## Human plasma lipids 2 hours after a borage oil meal compared with fasting baseline

Healthy adults ate a test meal made with borage oil, a source of the omega-6 fatty acid gamma-linolenic acid (GLA, 18:3n6). Plasma taken 2 hours later is compared with plasma taken just before the meal. Lipids were measured by reversed-phase LC and QTOF mass spectrometry in positive ion mode. After a fatty meal, chylomicron triglycerides carrying the dietary fatty acids enter the blood.

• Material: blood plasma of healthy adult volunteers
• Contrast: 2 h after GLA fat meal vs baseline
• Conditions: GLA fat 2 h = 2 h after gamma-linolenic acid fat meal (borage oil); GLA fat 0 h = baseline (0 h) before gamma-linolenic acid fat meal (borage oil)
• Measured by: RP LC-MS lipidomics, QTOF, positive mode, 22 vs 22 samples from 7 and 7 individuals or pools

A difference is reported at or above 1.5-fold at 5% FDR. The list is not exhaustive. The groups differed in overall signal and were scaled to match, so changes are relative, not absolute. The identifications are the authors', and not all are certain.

Of 268 compounds tested, 25 were higher and none lower in “GLA fat 2 h” than in “GLA fat 0 h”.

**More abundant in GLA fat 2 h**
• TG 54:9: 570x
• TG 48:6: 460x
• TG 48:5: 370x
• TG 42:3: 240x
• TG 60:5: 210x
• TG 42:2: 190x
• TG 60:4: 90x
• TG 62:4: 86x
• TG 54:8: 65x
• TG 60:6: 56x
• TG 58:5: 37x
• TG 58:4: 36x
• TG 48:4: 35x
• TG 50:6: 28x
• TG 46:3: 26x
• TG 56:10: 24x
• TG 42:1: 23x
• TG 58:3: 21x
• TG 40:1: 21x
• TG 62:3: 18x
• TG 64:3: 16x
• TG 60:3: 14x
• TG 40:0: 8.8x
• TG 58:2: 8.6x
• TG 56:2: 6.3x

All the lipids that pass are triglycerides. They include highly unsaturated species fitting GLA, such as TG 54:9 and TG 48:6, and shorter-chain species such as TG 42:2 and TG 40:1. The shorter-chain species also rise after a control fat meal, so part of this response reflects eating the meal in general and not GLA specifically. The 22 replicates per group are repeat test days from 7 individuals.